## Danio rerio rad23b (UV excision repair protein RAD23)

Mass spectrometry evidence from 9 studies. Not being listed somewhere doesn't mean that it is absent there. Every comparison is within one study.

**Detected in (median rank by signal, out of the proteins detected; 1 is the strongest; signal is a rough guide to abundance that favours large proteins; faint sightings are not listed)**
  PAC2 cells [rank 780 of 6400 (1 study)]
  endothelial cells [rank 490 of 2000 (1 study)]
  liver [rank 820 of 5200 (1 study)]
  sperm [rank 960 of 4700 (1 study)]
  larva [rank 660 of 1300 (1 study)]
  embryo [rank 1200 of 3800 (1 study)]
  eye [rank 1000 of 2700 (1 study)]
  atrium [rank 1900 of 5300 (1 study)]
  ventricle [rank 1900 of 5000 (1 study)]
  larval trunk [rank 3200 of 5700 (1 study)]